== Arabidopsis thaliana At5g14910 (AT5g14910/F2G14_30) ==

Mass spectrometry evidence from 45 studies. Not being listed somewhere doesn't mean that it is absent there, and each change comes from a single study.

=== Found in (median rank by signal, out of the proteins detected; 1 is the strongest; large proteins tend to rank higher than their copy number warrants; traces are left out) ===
leaf: no. 260 of 2300 (12 studies, middle half 220 to 420)
shoot: no. 420 of 1900 (2 studies, 170 to 670)
seedling: no. 680 of 3800 (13 studies, middle half 350 to 1200)
rosette: no. 500 of 1700 (2 studies, 340 to 640)
whole plant: no. 870 of 4600 (5 studies, 250 to 2300)
seedling (Arabidopsis thaliana with Actinacidiphila cocklensis): no. 1100 of 2400 (1 study)
seedling (Arabidopsis thaliana with Actinacidiphila bryophytorum): no. 1200 of 2400 (1 study)
cultured cells: no. 1300 of 2800 (1 study)
seed: no. 2600 of 4600 (2 studies, 940 to 4300)

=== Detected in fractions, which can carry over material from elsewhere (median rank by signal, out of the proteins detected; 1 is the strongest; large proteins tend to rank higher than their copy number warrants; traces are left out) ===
seedling, heat-stable proteome: no. 95 of 650 (1 study)
leaf, thylakoid membranes: no. 200 of 1100 (3 studies, 140 to 240)
leaf, cell wall: no. 620 of 2300 (1 study)
shoot, thylakoids: no. 730 of 2600 (1 study)

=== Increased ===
seeds of Arabidopsis thaliana Col-0 | 72 h vs 48 h after imbibition | 10x (n=3)
seeds of Arabidopsis thaliana accession Col-0 | imbibed (48 h) vs after-ripened seeds, monosomal fraction | 9.2x (n=3)
whole seedlings of Arabidopsis thaliana Col-0 grown 3 days in the dark | 24 h white light vs 0 h (etiolated) | 1.6x (n=3)
whole seedlings of Arabidopsis thaliana Col-0 grown 3 days in the dark | 48 h white light vs 0 h (etiolated) | 1.9x (n=3)
whole seedlings of Arabidopsis thaliana Col-0 grown 3 days in the dark | 72 h white light vs 0 h (etiolated) | 1.8x (n=3)
whole seedlings of Arabidopsis thaliana Col-0 grown 3 days in the dark | 96 h white light vs 0 h (etiolated) | 1.8x (n=3)

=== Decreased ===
rosette leaves of hydroponically grown Arabidopsis thaliana Col-0 plants | iron deficiency vs control | 1.7x (n=4)
rosette leaves of hydroponically grown Arabidopsis thaliana Col-0 plants | simultaneous copper and iron deficiency vs control | 1.8x (n=4)
leaves of 5-week-old Arabidopsis thaliana Col-0 plants | 8 h high light vs normal light | 2x (n=4)
seeds of Arabidopsis thaliana accession Cvi-0 vs seeds of Arabidopsis thaliana accession Col-0 | Cvi-0 vs Col-0, imbibed seeds, monosomal fraction | 17x (n=3)
seeds of Arabidopsis thaliana accession Cvi-0 vs seeds of Arabidopsis thaliana accession Col-0 | Cvi-0 vs Col-0, imbibed seeds, polysomal fraction | 6x (n=3)
3-day-old Arabidopsis thaliana seedlings | bpg2 mutant with heterozygous uS10c deletion vs wild type | 6.7x (n=3)
seedlings of Arabidopsis thaliana Col-0 | 150 mM NaCl for 2 days vs untreated, in Col-0 | 3.4x (n=3)
12-day-old Arabidopsis thaliana seedlings | snap33-1 mutant vs wild type | 1.9x (n=3)
6-day-old Arabidopsis thaliana Col-0 seedlings | lincomycin vs untreated, in Col-0 | 25x (n=3)
6-day-old Arabidopsis thaliana gun1-102 mutant seedlings | lincomycin vs untreated, in gun1-102 mutant | 32x (n=3)
Arabidopsis thaliana Col-0 plants | nitrogen starvation vs control with nitrogen | 2.4x (n=4)
Arabidopsis thaliana plants | carbon starvation vs control with carbon, in atg5 knockout | 1.5x (n=4)
Arabidopsis thaliana plants | nitrogen starvation vs control with nitrogen, in atg5 knockout | 3.9x (n=4)
Arabidopsis thaliana plants | nitrogen starvation vs control with nitrogen, in atg7 knockout | 4.1x (n=4)
Arabidopsis thaliana plants | nitrogen starvation vs control with nitrogen, in atg8 nine-gene mutant | 3.4x (n=4)

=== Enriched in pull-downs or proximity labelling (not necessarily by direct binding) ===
GFP-trap pull-downs from rosette leaves of Arabidopsis thaliana 6 h after Pf0-1 avrRps4 infiltration | YFP-PAD4 pull-down vs YFP alone | 2.4x (n=4)